Pseudomonas aeruginosa rlmM (Ribosomal RNA large subunit methyltransferase M)

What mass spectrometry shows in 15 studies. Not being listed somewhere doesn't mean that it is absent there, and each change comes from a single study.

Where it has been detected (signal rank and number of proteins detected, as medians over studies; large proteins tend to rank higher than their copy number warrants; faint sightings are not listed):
  cultured cells (Pseudomonas aeruginosa with Pseudomonas phage WCHPA-P1)  #1200 of 3400 (1 study)
  cultured cells (Pseudomonas aeruginosa with Pseudomonas phage phiKZ)  #1600 of 3000 (2 studies, 1100 to 2100)
  cultured cells  #1600 of 2800 (13 studies, middle half 1300 to 1700)

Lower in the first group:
  carbenicillin (4 h) vs untreated 4 h control [Pseudomonas aeruginosa clinical isolate LESB58 grown in cation-adjusted Mueller-Hinton broth]: 1.5x (n=4)